**Equus caballus ariadne RBR E3 ubiquitin protein ligase 1 (ARIH1)**

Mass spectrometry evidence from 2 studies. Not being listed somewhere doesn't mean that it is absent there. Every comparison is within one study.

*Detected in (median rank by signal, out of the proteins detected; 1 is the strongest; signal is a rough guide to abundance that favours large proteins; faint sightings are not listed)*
left atrium [no. 2000 of 4500 (1 study)]
right ventricle [no. 2300 of 4600 (1 study)]
right atrium [no. 2400 of 4800 (1 study)]
left ventricle [no. 2400 of 4500 (1 study)]
myofibroblasts [no. 2100 of 3200 (1 study)]